**MADCAM1 – Mucosal addressin cell adhesion molecule 1 in Homo sapiens**

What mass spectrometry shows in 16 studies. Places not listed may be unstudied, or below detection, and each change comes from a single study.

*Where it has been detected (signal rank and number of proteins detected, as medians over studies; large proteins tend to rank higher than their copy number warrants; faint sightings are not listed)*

urine; rank 270 of 1300 (10 studies, middle half 220 to 360)
blood plasma; rank 500 of 1000 (3 studies, 430 to 790)
intestine; rank 1600 of 2600 (1 study)

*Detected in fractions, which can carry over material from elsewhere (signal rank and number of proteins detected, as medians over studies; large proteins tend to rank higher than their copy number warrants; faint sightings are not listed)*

urine, extracellular vesicles; rank 290 of 1700 (2 studies, 16 to 560)

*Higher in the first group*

Crohn's disease vs healthy control, in intestinal biopsies (ileum or colon) from newly diagnosed, treatment-naive patients and healthy controls: 1.7× (n=67)

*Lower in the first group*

COVID-19 patients vs healthy controls, in high-abundance-protein-depleted serum from adult humans: 1.8× (n=7)
CKD stage 5 vs healthy controls, in urine of adult people: 5.6× (n=6)
CKD stage 5 vs CKD stage 1, in urine of adult people: 6.3× (n=9)